Title: Caenorhabditis elegans Uncharacterized GTP-binding protein C02F5.3 (C02F5.3) [P34280]

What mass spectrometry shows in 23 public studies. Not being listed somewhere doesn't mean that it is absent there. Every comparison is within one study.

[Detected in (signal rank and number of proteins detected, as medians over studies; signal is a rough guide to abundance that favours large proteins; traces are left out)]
- young adult [rank 1100 of 5200 (2 studies, 760 to 1400)]
- embryo [rank 760 of 1900 (1 study)]
- whole animal [rank 1200 of 4700 (4 studies, 1100 to 1400)]
- L4 larva [rank 1600 of 6000 (1 study)]
- whole body [rank 1800 of 5200 (6 studies, 1000 to 3200)]
- whole organism [rank 1800 of 4500 (5 studies, 1000 to 3100)]
- larva [rank 1600 of 3300 (1 study)]
- gravid adult [rank 1700 of 3400 (1 study)]
- gonad [rank 1700 of 2700 (1 study)]

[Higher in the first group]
- insoluble fraction of lysate from non-synchronized hsp-17 deletion Caenorhabditis elegans heated at 37 °C | added Sip1 vs no added chaperone | 1.7-fold (n=4)

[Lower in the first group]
- soluble fraction of lysate from non-synchronized hsp-17 deletion Caenorhabditis elegans heated at 37 °C | added Hsp17 vs no added chaperone | 2.3-fold (n=4)
- soluble fraction of lysate from non-synchronized hsp-17 deletion Caenorhabditis elegans heated at 37 °C | added Sip1 vs no added chaperone | 3.9-fold (n=4)

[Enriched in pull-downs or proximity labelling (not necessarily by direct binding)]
- GFP-Trap pull-downs from Caenorhabditis elegans | GCN-1 pull-down vs N2 control | quantified only in GCN-1 IP (n=3)
- oligo(dT) pull-downs from young adult wild-type Caenorhabditis elegans worms | UV-crosslinked vs non-crosslinked oligo(dT) capture, wild type | 33-fold (n=2)

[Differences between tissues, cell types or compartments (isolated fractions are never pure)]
- Caenorhabditis elegans | gonad vs intestine, tissue pooled from five worms | 2.9-fold higher (n=4)